Title: Sus scrofa NEU1 Sialidase-1

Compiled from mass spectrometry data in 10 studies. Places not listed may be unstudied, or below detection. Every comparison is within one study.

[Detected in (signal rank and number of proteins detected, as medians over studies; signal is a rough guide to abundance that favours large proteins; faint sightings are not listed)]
pituitary gland [#2400 of 6400 (1 study)]
pancreatic ductal organoids [#2900 of 8300 (1 study)]
pancreas [#2700 of 6900 (1 study)]
liver [#2600 of 5600 (1 study)]
kidney [#2200 of 3300 (1 study)]
anterior pituitary cells [#3600 of 6400 (1 study)]
lung [#3800 of 6100 (1 study)]

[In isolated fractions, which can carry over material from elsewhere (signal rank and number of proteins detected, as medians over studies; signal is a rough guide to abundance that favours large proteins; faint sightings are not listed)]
seminal plasma, extracellular vesicles [#280 of 1700 (3 studies, 170 to 500)]